**AADAT (Aminoadipate aminotransferase), Oryctolagus cuniculus**

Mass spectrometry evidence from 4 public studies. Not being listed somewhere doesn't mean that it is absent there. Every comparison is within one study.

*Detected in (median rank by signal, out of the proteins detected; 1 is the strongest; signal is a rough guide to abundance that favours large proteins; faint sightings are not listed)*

- liver (Oryctolagus cuniculus with Rabbit haemorrhagic disease virus) | #200 of 1200 (1 study)
- liver | #230 of 800 (3 studies, 160 to 290)
- heart left ventricle | #1400 of 4300 (1 study)